## Caenorhabditis elegans inos-1 Inositol-3-phosphate synthase

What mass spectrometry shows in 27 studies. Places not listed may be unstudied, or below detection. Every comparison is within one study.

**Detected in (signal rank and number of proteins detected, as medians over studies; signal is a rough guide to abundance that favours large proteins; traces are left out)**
whole body | rank 640 of 4700 (7 studies, 510 to 970)
whole animal | rank 710 of 4700 (4 studies, 620 to 740)
young adult | rank 890 of 5200 (2 studies, 300 to 1500)
larva | rank 730 of 3300 (1 study)
whole organism | rank 1000 of 4100 (6 studies, 630 to 1400)
gonad | rank 990 of 2500 (1 study)
embryo | rank 910 of 1900 (1 study)
dauer larva | rank 1200 of 3100 (1 study)
adult worm | rank 1000 of 2100 (1 study)
L4 larva | rank 1100 of 1700 (1 study)
whole worm | rank 980 of 1400 (1 study)

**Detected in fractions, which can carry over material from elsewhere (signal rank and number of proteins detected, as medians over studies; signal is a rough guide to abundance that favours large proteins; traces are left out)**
whole animal, insoluble fraction | rank 780 of 3900 (1 study)
whole-animal lysate, soluble fraction | rank 800 of 4000 (1 study)

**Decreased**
whole adult Caenorhabditis elegans worms fed E. coli HT115; adult day 12 vs adult day 2, both control RNAi: 1.5× (n=5)
whole 4-day-old adult Caenorhabditis elegans EG1285 unc-47p::GFP GABAergic reporter worms; 200 µg/mL silica nanoparticles vs water mock control: 1.7× (n=6)

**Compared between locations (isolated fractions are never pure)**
Caenorhabditis elegans; gonad vs intestine, tissue pooled from five worms: 3.5× higher (n=4)